RLM1 (Transcription factor RLM1) in Saccharomyces cerevisiae

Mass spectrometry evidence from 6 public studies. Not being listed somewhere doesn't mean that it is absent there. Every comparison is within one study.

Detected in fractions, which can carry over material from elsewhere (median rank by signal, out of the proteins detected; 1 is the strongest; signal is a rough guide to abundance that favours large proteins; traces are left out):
- cultured cells, chromatin; no. 1300 of 4600 (1 study)

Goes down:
- chromatin fraction of alpha-factor G1-arrested Saccharomyces cerevisiae cells | Zeocin vs untreated, in wild-type cells | 2.1-fold (n=3)

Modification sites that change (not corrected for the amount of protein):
- S120 phosphorylation (Q12224): Saccharomyces cerevisiae BY4741 cells | starvation vs exponential growth | 1.9-fold lower (n=2)
- S164 phosphorylation (Q12224): Saccharomyces cerevisiae BY4741 cells | starvation vs exponential growth | 4.2-fold lower (n=2)
- S261 phosphorylation (Q12224): Saccharomyces cerevisiae wild-type cells grown in synthetic dextrose complete medium | nitrogen starvation vs exponential growth, wild type | 1.8-fold lower (n=6)
- S299 phosphorylation (Q12224): Saccharomyces cerevisiae wild-type cells grown in synthetic dextrose complete medium | nitrogen starvation vs exponential growth, wild type | 1.7-fold lower (n=6)
- S374 phosphorylation (Q12224): Saccharomyces cerevisiae cells grown in SD medium | heat shock vs exponential growth, both untreated | 2.1-fold lower (n=3)
- S374 phosphorylation (Q12224): Saccharomyces cerevisiae wild-type cells grown in synthetic dextrose complete medium | nitrogen starvation vs exponential growth, wild type | 1.7-fold higher (n=6)
- S377 phosphorylation (Q12224): Saccharomyces cerevisiae cells grown in synthetic dextrose complete medium | rapamycin for 1 h vs untreated, in npr1 deletion cells | 1.5-fold lower (n=3)
- S377 phosphorylation (Q12224): Saccharomyces cerevisiae wild-type cells grown in synthetic dextrose complete medium | nitrogen starvation vs exponential growth, wild type | 2.4-fold lower (n=6)
- T205 phosphorylation (Q12224): Saccharomyces cerevisiae wild-type cells grown in synthetic dextrose complete medium | nitrogen starvation vs exponential growth, wild type | 4.7-fold lower (n=6)
- T276 phosphorylation (Q12224): Saccharomyces cerevisiae wild-type cells grown in synthetic dextrose complete medium | nitrogen starvation vs exponential growth, wild type | 3.5-fold lower (n=6)
- T385 phosphorylation (Q12224): Saccharomyces cerevisiae wild-type cells grown in synthetic dextrose complete medium | nitrogen starvation vs exponential growth, wild type | 1.8-fold lower (n=6)
- T503 phosphorylation (Q12224): Saccharomyces cerevisiae wild-type cells grown in synthetic dextrose complete medium | nitrogen starvation vs exponential growth, wild type | 6.2-fold lower (n=6)